racgap1 Rac GTPase-activating protein 1, Danio rerio

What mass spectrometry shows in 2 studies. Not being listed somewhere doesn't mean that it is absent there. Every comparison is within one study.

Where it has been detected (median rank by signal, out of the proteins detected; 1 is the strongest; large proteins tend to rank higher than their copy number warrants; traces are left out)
sperm  no. 2800 of 4700 (1 study)
PAC2 cells  no. 3200 of 6400 (1 study)

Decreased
day 14 (stationary phase) vs day 8 (exponential phase) — zebrafish PAC2 embryonic cell line cultured cells — 2-fold (n=4)
day 28 (late stationary phase) vs day 4 (early exponential phase) — zebrafish PAC2 embryonic cell line cultured cells — 2.2-fold (n=3)
day 18 (early stationary phase) vs day 7 (mid-exponential phase) — zebrafish PAC2 embryonic cell line cultured cells — 3.4-fold (n=3)